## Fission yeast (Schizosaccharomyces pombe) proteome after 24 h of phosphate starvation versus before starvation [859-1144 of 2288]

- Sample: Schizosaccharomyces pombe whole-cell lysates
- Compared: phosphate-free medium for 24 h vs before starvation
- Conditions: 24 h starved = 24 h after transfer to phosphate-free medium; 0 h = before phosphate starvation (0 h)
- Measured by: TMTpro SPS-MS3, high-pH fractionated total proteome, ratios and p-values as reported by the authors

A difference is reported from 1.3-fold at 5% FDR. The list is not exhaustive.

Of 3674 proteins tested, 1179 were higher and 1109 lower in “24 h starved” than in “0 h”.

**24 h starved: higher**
Symbol	Accession	Protein name	Fold
plr1	O14295	Pyridoxal reductase	2.2×
spn1	O36023	Septin homolog spn1	2.2×
tfb2	P87303	General transcription and DNA repair factor IIH subunit tfb2	2.2×
SPAC31A2.04c	Q09720	Probable proteasome subunit beta type-4	2.2×
SPCC569.05c	Q9Y7S4	Uncharacterized transporter C569.05c	2.2×
SPAC16E8.17c	O13750	Succinate--CoA ligase [ADP-forming] subunit alpha, mitochondrial	2.2×
rbk1	O60116	Ribokinase	2.2×
grx1	O36032	Glutaredoxin-1	2.2×
pik3	P50520	Phosphatidylinositol 3-kinase pik3	2.2×
SPBC23G7.14	O94470	Uncharacterized protein C23G7.14	2.2×
mae2	P40375	NAD-dependent malic enzyme	2.2×
ppk9	O13945	Protein kinase domain-containing protein ppk9	2.2×
SPBC1604.03c	O94369	Uncharacterized protein C1604.03c	2.2×
SPBC16G5.16	O60130	Putative transcriptional regulatory protein C16G5.16	2.2×
shy1	Q9Y810	Cytochrome oxidase assembly protein shy1	2.2×
SPAC4A8.02c	O14155	UPF0047 protein C4A8.02c	2.2×
cwg2	P32434	Geranylgeranyl transferase type-1 subunit beta	2.2×
les1	O94559	Nuclear bridge Ish domain protein les1	2.2×
SPAC22H12.03	O94437	Abhydrolase domain-containing protein C22H12.03	2.2×
spd1	Q10585	S-phase delaying protein 1	2.2×
qcr6	O42932	Cytochrome b-c1 complex subunit 6	2.2×
SPCC663.15c	O74521	Uncharacterized protein C663.15c	2.2×
pgs1	Q9HDW1	CDP-diacylglycerol--glycerol-3-phosphate 3-phosphatidyltransferase	2.2×
SPAC3H5.11	Q6LA56	Uncharacterized kinase C3H5.11	2.2×
SPAPB2B4.07	Q9HDW4	Uncharacterized protein PB2B4.07	2.2×
tpp2	Q9UT05	Tripeptidyl-peptidase 2 homolog	2.2×
ppk21	Q9Y7J6	Serine/threonine-protein kinase ppk21	2.2×
atg7	O43069	Ubiquitin-like modifier-activating enzyme atg7	2.1×
lub1	O94289	Ubiquitin homeostasis protein lub1	2.1×
oaa1	Q9P7L4	Oxaloacetate tautomerase oaa1, mitochondrial	2.1×
isn1	O14349	IMP-specific 5'-nucleotidase 1	2.1×
phx1	Q10328	Homeobox transcription factor phx1	2.1×
fab1	O59722	1-phosphatidylinositol 3-phosphate 5-kinase fab1	2.1×
dus4	O74553	tRNA-dihydrouridine(20a/20b) synthase [NAD(P)+]	2.1×
gst3	Q9P6M1	Glutathione S-transferase 3	2.1×
SPBC1346.03	Q9HDV3	Hid-1 family protein P19A11.07c	2.1×
vps55	Q9UUH1	Vacuolar protein sorting-associated protein 55	2.1×
dga1	O74850	Diacylglycerol O-acyltransferase 1	2.1×
iba57	Q09929	Iron-sulfur cluster assembly factor IBA57, mitochondrial	2.1×
nca2	O74963	Nuclear control of ATPase protein 2	2.1×
SPCC1020.13c	Q7LKZ6	Probable phospholipase C1020.13c	2.1×
SPCC70.05c	O74526	Probable serine/threonine-protein kinase C70.05c	2.1×
ucp6	Q10187	UBA domain-containing protein 6	2.1×
sec17	Q9P4X4	Probable vesicular-fusion protein sec17 homolog	2.1×
sut1	O14091	General alpha-glucoside permease	2.1×
SPAC1F12.04c	Q10346	Uncharacterized protein C1F12.04c	2.1×
mgm101	O14354	Mitochondrial genome maintenance protein mgm101	2.1×
mtq2	Q9UT94	eRF1 methyltransferase catalytic subunit mtq2	2.1×
atp4	O94373	ATP synthase subunit 4, mitochondrial	2.1×
SPAC17H9.12c	O13809	Uncharacterized FAD-binding protein C17H9.12c	2.1×
SPBP8B7.05c	O94255	Carbonic anhydrase	2.1×
atm1	O14286	Iron-sulfur clusters transporter atm1, mitochondrial	2.1×
msa1	Q10277	Multicopy suppressor of sporulation protein msa1	2.1×
SPAC29B12.11c	O14032	UPF0664 stress-induced protein C29B12.11c	2.1×
msp1	P87320	Dynamin-like GTPase msp1, mitochondrial	2.1×
SPAC26F1.07	Q10494	Uncharacterized oxidoreductase C26F1.07	2.1×
cox4	P79010	Cytochrome c oxidase subunit 4, mitochondrial	2.1×
SPBP35G2.02	Q9P7A1	PITH domain-containing protein P35G2.02	2.1×
twf1	O94399	Twinfilin	2.1×
mic19	P87150	MICOS complex subunit mic19	2.1×
ppn1	Q9C1W8	Endopolyphosphatase	2.1×
SPBC21H7.06c	O60175	Protein OPI10 homolog	2.1×
qcr10	Q9P7E0	Cytochrome b-c1 complex subunit 10	2.1×
rdp1	O13862	Transcriptional activator protein rdp1	2.1×
mip1	P87141	Target of rapamycin complex 1 subunit mip1	2.1×
SPBC17D11.08	O74763	Uncharacterized WD repeat-containing protein C17D11.08	2.1×
pof10	Q9P7W4	F-box/WD repeat-containing protein pof10	2.1×
SPAPYUK71.03c	Q9UT00	Uncharacterized protein PYUK71.03c	2.1×
yip5	Q9UTD3	Protein YIP5	2.1×
SPBC106.03	Q9URV8	UPF0744 protein C106.03	2.1×
hac1	Q9Y7M1	2-hydroxyacyl-CoA lyase	2×
atp2	P22068	ATP synthase subunit beta, mitochondrial	2×
rim20	Q09807	pH-response regulator protein palA/rim20	2×
gcv1	O14110	Probable aminomethyltransferase, mitochondrial	2×
vac8	O43028	Vacuolar protein 8	2×
SPBC21B10.02	Q9USW0	Uncharacterized protein C21B10.02	2×
SPBP23A10.17	G2TRQ4	Uncharacterized protein P23A10.17	2×
SPAC2E11.16c	O14081	Putative alpha,alpha-trehalose-phosphate synthase [UDP-forming] 106 kDa subunit	2×
SPAC343.17c	Q9UT73	Uncharacterized WD repeat-containing protein C343.17c	2×
klp8	Q9UTL2	Kinesin-like protein 8	2×
cyk3	O14302	cytokinesis protein 3	2×
ckb1	P40232	Casein kinase II subunit beta	2×
SPCC63.03	Q9Y7T0	Uncharacterized J domain-containing protein C63.03	2×
SPAC11E3.14	O13693	Uncharacterized protein C11E3.14	2×
slt1	O13791	Protein slt1	2×
gti1	O14367	Gluconate transport inducer 1	2×
SPBC1105.18c	Q9Y811	Uncharacterized peptide chain release factor-like protein C1105.18c, mitochondrial	2×
dpm1	O14466	Dolichol-phosphate mannosyltransferase	2×
SPAC26H5.07c	O13989	Uncharacterized protein C26H5.07c	2×
ubc8	Q9P7R4	Ubiquitin-conjugating enzyme E2 8	2×
mvp1	O14120	Sorting nexin mvp1	2×
ale1	O42916	Lysophospholipid acyltransferase	2×
cia1	O74515	Histone chaperone cia1	2×
atp19	C6Y4A3	ATP synthase subunit K, mitochondrial	2×
mdb1	O14079	DNA damage response protein Mdb1	2×
hsp78	O74402	Heat shock protein 78, mitochondrial	2×
egt1	O94632	Ergothioneine biosynthesis protein 1	2×
rga8	Q09697	Rho-GTPase-activating protein 8	2×
sec18	Q9P7Q4	Vesicular-fusion protein sec18	2×
pep12	O94651	Syntaxin pep12	2×
gcn2	Q9HGN1	eIF-2-alpha kinase GCN2	2×
hse1	O74749	Class E vacuolar protein-sorting machinery protein hse1	2×
lsb6	Q9UT42	Phosphatidylinositol 4-kinase lsb6	2×
ksg1	Q12701	Serine/threonine-protein kinase ksg1	2×
ncs1	Q09711	Calcium-binding protein NCS-1	2×
vps45	Q09805	Vacuolar protein sorting-associated protein 45	2×
anc1	Q09188	ADP,ATP carrier protein	2×
SPAC167.07c	Q1K9C4	Probable E3 ubiquitin protein ligase C167.07c	2×
rtc5	O94644	Restriction of telomere capping protein 5	2×
tvp23	Q9Y7K7	Golgi apparatus membrane protein tvp23	2×
icp55	Q10439	Intermediate cleaving peptidase 55	2×
arp2	Q9UUJ1	Actin-related protein 2	2×
atg44	Q10167	Mitofissin	2×
vps16	Q9UT38	Probable vacuolar protein sorting-associated protein 16 homolog	2×
btb1	O74881	BTB/POZ domain-containing protein 1	2×
pap1	Q01663	AP-1-like transcription factor	2×
SPCC70.03c	O74524	Probable proline dehydrogenase, mitochondrial	2×
SPAC27D7.02c	O42657	GRIP and coiled-coil domain-containing protein C27D7.02c	1.9×
SPBC800.10c	Q9HGL2	Uncharacterized calcium-binding protein C800.10c	1.9×
vps3	O59796	Vacuolar protein sorting-associated protein 3	1.9×
scr1	O14335	DNA-binding protein scr1	1.9×
ins1	Q9Y7R5	INSIG family protein	1.9×
mss51	Q9UTB4	Protein mss51	1.9×
SPBC30D10.09c	O14355	Uncharacterized membrane protein C30D10.09c	1.9×
cyc1	P00046	Cytochrome c	1.9×
slm1	O94447	Cytoskeletal signaling protein slm1	1.9×
SPAC31A2.12	Q09729	Arrestin domain-containing protein C31A2.12	1.9×
zta1	O74489	Probable quinone oxidoreductase	1.9×
rad25	P42657	Checkpoint signal transducer rad25	1.9×
SPAC22H10.04	Q10298	Putative serine/threonine-protein phosphatase C22H10.04	1.9×
tim21	O94618	Mitochondrial import inner membrane translocase subunit tim21	1.9×
sif2	O74446	Sad1-interacting factor 2	1.9×
SPBC29B5.04c	Q9HGP1	Uncharacterized protein C29B5.04c	1.9×
SPCC61.05	O94349	Uncharacterized membrane protein C61.05	1.9×
SPBC2F12.05c	O14340	Oxysterol-binding protein homolog C2F12.05c	1.9×
SPAC824.04	Q9UT39	Uncharacterized WD repeat-containing protein C824.04	1.9×
SPAPB1E7.11c	Q9C0Z8	Uncharacterized protein PB1E7.11c	1.9×
atp17	O94377	ATP synthase subunit f, mitochondrial	1.9×
gid2	O59668	E3 ubiquitin-protein ligase gid2	1.9×
coq11	O74482	Ubiquinone biosynthesis protein coq11, mitochondrial	1.9×
SPAC27E2.06c	O14000	Probable methionine--tRNA ligase, mitochondrial	1.9×
vcx1	O59768	Vacuolar calcium ion transporter	1.9×
SPCC4B3.03c	Q9USJ3	Uncharacterized protein C4B3.03c	1.9×

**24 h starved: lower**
Symbol	Protein id	Description	Fold
frg1	Q9P7X3	Protein frg1	2.1×
SPAC607.02c	Q9US15	UPF0653 protein C607.02c	2.1×
ccr1	P36587	NADPH--cytochrome P450 reductase	2.1×
cut1	P18296	Separin	2.1×
ark1	O59790	Aurora kinase	2.1×
SPBC3H7.07c	O74382	Probable phosphoserine phosphatase	2.1×
SPAC2E1P5.01c	Q9P7C3	Endoplasmic reticulum mannosyl-oligosaccharide 1,2-alpha-mannosidase	2.1×
hom6	O94671	Homoserine dehydrogenase	2.1×
ubx3	Q9UT81	UBX domain-containing protein 3	2.1×
oac1	Q9UTN1	Mitochondrial oxaloacetate transport protein	2.1×
SPCC306.07c	Q9Y7R7	Putative ribosome biogenesis protein C306.07c	2.1×
SPAC22E12.02	Q10355	Uncharacterized RNA-binding protein C22E12.02	2.1×
vps28	O13872	Vacuolar protein sorting-associated protein 28 homolog	2.1×
isp7	P40902	Sexual differentiation process protein isp7	2.1×
bgs3	Q9P377	1,3-beta-glucan synthase component bgs3	2.1×
SPBC1711.16	Q9P775	Uncharacterized WD repeat-containing protein C17D11.16	2.1×
SPAC17A5.13	O13774	GTP cyclohydrolase 1	2.1×
SPAC1639.01c	Q7LKX0	Putative fatty acid elongase 2	2.1×
SPAC328.09	Q9P3T7	Probable mitochondrial 2-oxodicarboxylate carrier	2.1×
dbp4	Q9UTP9	ATP-dependent RNA helicase dbp4	2.1×
SPBC365.11	Q9Y7X7	GRIP and coiled-coil domain-containing protein C365.11	2.1×
dbp10	Q09719	ATP-dependent RNA helicase dbp10	2.1×
nse1	Q53EK2	Non-structural maintenance of chromosomes element 1	2.1×
rqt2	O60072	RQC trigger complex helicase rqt2	2.1×
SPAC56F8.03	Q10251	Eukaryotic translation initiation factor 5B	2.1×
mpd2	O36025	GYF domain-containing protein mpd2	2.1×
lys4	Q9Y823	Homocitrate synthase, mitochondrial	2.1×
rpc37	O74883	DNA-directed RNA polymerase III subunit rpc5	2.1×
mas5	O74752	Mitochondrial protein import protein mas5	2.1×
SPAC1A6.01c	O13855	RQC trigger complex subunit RQT4 homolog	2.1×
erg25	Q9UUH4	C-4 methylsterol oxidase erg25	2.1×
yaf9	Q10319	Protein AF-9 homolog	2.1×
SPAC1B9.03c	O14206	Brix domain-containing protein C1B9.03c	2×
moe1	O94236	Eukaryotic translation initiation factor 3 subunit D	2×
SPBC19C7.01	Q9USW8	Uncharacterized protein C19C7.01	2×
leu2	O14289	3-isopropylmalate dehydratase	2×
gus1	O13775	Probable glutamate--tRNA ligase, cytoplasmic	2×
ags1	Q9USK8	Cell wall alpha-1,3-glucan synthase ags1	2×
SPAC30D11.11	Q09910	Uncharacterized protein C30D11.11	2×
utp7	Q9P4X3	Probable U3 small nucleolar RNA-associated protein 7	2×
vgl1	O59810	Vigilin 1	2×
spb4	O74764	ATP-dependent rRNA helicase spb4	2×
spi1	P28748	GTP-binding nuclear protein spi1	2×
ura3	P32747	Dihydroorotate dehydrogenase (quinone), mitochondrial	2×
SPAC29E6.06c	Q09860	Probable cysteine--tRNA ligase	2×
SPBC1703.07	Q9P7W3	Probable ATP-citrate synthase subunit 1	2×
trl1	Q10313	tRNA ligase 1	2×
fcf1	O13610	rRNA-processing protein fcf1	2×
cwf25	Q9Y805	Pre-mRNA-splicing factor cwf25	2×
SPAC18B11.06	Q09713	Uncharacterized protein C18B11.06	2×
ubc11	O00103	Ubiquitin-conjugating enzyme E2-20 kDa	2×
trm112	Q09723	Multifunctional methyltransferase subunit trm112	2×
sum2	Q9HGL3	Protein sum2	2×
eif3h	Q9UT48	Eukaryotic translation initiation factor 3 subunit H	2×
sid4	O60187	Septation initiation protein sid4	2×
gua2	Q9P772	GMP synthase [glutamine-hydrolyzing]	2×
tol1	O94505	3'(2'),5'-bisphosphate nucleotidase	2×
SPAC23A1.16c	O42853	Putative RNA polymerase II subunit B1 CTD phosphatase rtr1	2×
SPBC3B8.09	Q1MTS0	Uncharacterized protein C3B8.09	2×
SPAC1565.05	Q9P3A9	Uncharacterized protein C1565.05	2×
tif1	P47943	ATP-dependent RNA helicase eIF4A	2×
cdb4	Q09184	Curved DNA-binding protein	2×
tif223	P56288	Translation initiation factor eIF2B subunit gamma	2×
hst2	Q9USN7	NAD-dependent protein deacetylase hst2	2×
SPCC191.08	Q9Y7Q1	LTO1 family protein C191.08	2×
rsd1	O13845	RNA-binding protein rsd1	2×
med10	P87310	Mediator of RNA polymerase II transcription subunit 10	1.9×
SPBC16H5.08c	O42943	Uncharacterized ABC transporter ATP-binding protein C16H5.08c	1.9×
ytm1	Q9URY0	Ribosome biogenesis protein ytm1	1.9×
SPAC3C7.04	O14130	Uncharacterized transcriptional regulatory protein C3C7.04	1.9×
SPAC926.08c	Q9UUG1	Ribosome production factor 2 homolog	1.9×
seb1	Q9UTE3	Rpb7-binding protein seb1	1.9×
met26	Q9UT19	Probable 5-methyltetrahydropteroyltriglutamate--homocysteine methyltransferase	1.9×
tif224	Q09924	Translation initiation factor eIF2B subunit delta	1.9×
cct4	P50999	T-complex protein 1 subunit delta	1.9×
sof1	O74340	Protein sof1	1.9×
utp17	O13878	U3 small nucleolar RNA-associated protein 17	1.9×
tsr2	Q9UUA9	Pre-rRNA-processing protein tsr2	1.9×
pac2	Q10294	cAMP-independent regulatory protein pac2	1.9×
hgh1	Q10498	Protein HGH1 homolog	1.9×
pol2	P87154	DNA polymerase epsilon catalytic subunit A	1.9×
SPAC22A12.16	O13907	Probable ATP-citrate synthase subunit 2	1.9×
mpc2	Q09896	Probable mitochondrial pyruvate carrier 2	1.9×
SPAC19G12.05	O13844	Uncharacterized mitochondrial carrier C19G12.05	1.9×
trm9	Q10224	tRNA (carboxymethyluridine(34)-5-O)-methyltransferase	1.9×
snz1	O14027	Probable pyridoxal 5'-phosphate synthase subunit PDX1	1.9×
mde4	O43068	Monopolin complex subunit mde4	1.9×
bfr2	Q9US05	Protein bfr2	1.9×
set9	Q9USK2	Histone-lysine N-methyltransferase set9	1.9×
plb3	O13857	Probable lysophospholipase 3	1.9×
SPCC777.17c	Q9P801	Large ribosomal subunit protein bL9m	1.9×
imp4	O13823	U3 small nucleolar ribonucleoprotein protein imp4	1.9×
rpa34	Q9USZ4	DNA-directed RNA polymerase I subunit rpa34	1.9×
mpp10	O13910	U3 small nucleolar ribonucleoprotein protein mpp10	1.9×
ubp7	Q9P7S5	Probable ubiquitin carboxyl-terminal hydrolase 7	1.9×
dps1	O74407	Aspartate--tRNA ligase, cytoplasmic	1.9×
eca39	O14370	Branched-chain-amino-acid aminotransferase, mitochondrial	1.9×
prp18	O94406	Pre-mRNA-splicing factor 18	1.9×
nat10	P87115	RNA cytidine acetyltransferase	1.9×
SPAC222.08c	Q9UTE4	Uncharacterized glutaminase C222.08c	1.9×
tra2	Q10064	NuA4 acetyltransferase complex subunit Tra2	1.9×
cid14	Q9UTN3	Poly(A) RNA polymerase cid14	1.9×
tif35	P78795	Eukaryotic translation initiation factor 3 subunit G	1.9×
SPBC3E7.07c	O59727	Protein PBDC1 homolog	1.9×
SPCC306.02c	Q9UUN5	PRA1-like protein	1.9×
SPAC27F1.06c	Q10175	Probable peptidyl-prolyl cis-trans isomerase C27F1.06c	1.9×
int6	O94513	Eukaryotic translation initiation factor 3 subunit E	1.9×
tim44	O60084	Mitochondrial import inner membrane translocase subunit tim44	1.9×
nat1	O74985	N-terminal acetyltransferase A complex subunit nat1	1.9×
upf1	Q09820	ATP-dependent helicase upf1	1.9×
cwf21	O14161	Pre-mRNA-splicing factor cwf21	1.9×
cct8	P78921	Probable T-complex protein 1 subunit theta	1.9×
rmt1	Q9URX7	Protein arginine N-methyltransferase 1	1.9×
grs1	Q10179	Putative glycine--tRNA ligase	1.9×
SPBC557.02c	Q9USS4	Uncharacterized protein C557.02c	1.9×
ski6	O42872	Exosome complex component ski6	1.9×
pss1	O59838	Heat shock protein homolog pss1	1.9×
trm1	Q9P804	tRNA (guanine(26)-N(2))-dimethyltransferase	1.9×
cdc2	P04551	Cyclin-dependent kinase 1	1.9×
mdn1	O94248	Midasin	1.9×
ccc2	O59666	Copper-transporting ATPase ccc2	1.9×
ubp16	O74442	Probable ubiquitin carboxyl-terminal hydrolase 16	1.9×
spf31	O74746	J domain-containing protein spf31	1.9×
utp16	O94259	U3 small nucleolar RNA-associated protein 16	1.9×
naf1	O14360	H/ACA ribonucleoprotein complex non-core subunit NAF1	1.9×
hmg1	Q10283	3-hydroxy-3-methylglutaryl-coenzyme A reductase	1.9×
SPAC23C4.09c	O13929	Uncharacterized protein C23C4.09c	1.9×
tim23	Q9USM7	Mitochondrial import inner membrane translocase subunit tim23	1.9×
pus1	O94396	tRNA pseudouridine synthase 1	1.9×
ctu2	Q9UUC7	Cytoplasmic tRNA 2-thiolation protein 2	1.9×
cct2	Q10147	Probable T-complex protein 1 subunit beta	1.9×
SPAC29A4.15	O14018	Serine--tRNA ligase, cytoplasmic	1.9×
SPAC3H1.10	Q10075	Glutathione gamma-glutamylcysteinyltransferase	1.9×
kap95	O13864	Importin subunit beta-1	1.9×
ste13	Q09181	Putative ATP-dependent RNA helicase ste13	1.8×
SPAC823.11	Q9P6N5	Dihydrosphingosine 1-phosphate phosphatase C823.11	1.8×
tim9	Q9P7K0	Mitochondrial import inner membrane translocase subunit tim9	1.8×
ths1	P87144	Threonine--tRNA ligase, cytoplasmic	1.8×
ade1	P20772	Bifunctional purine biosynthetic protein ADE1	1.8×
sec61	P79088	Protein transport protein sec61 subunit alpha	1.8×
mud1	Q10256	UBA domain-containing protein Mud1	1.8×
rhp23	O74803	UV excision repair protein rhp23	1.8×
vph2	O74920	Vacuolar ATPase assembly integral membrane protein vph2	1.8×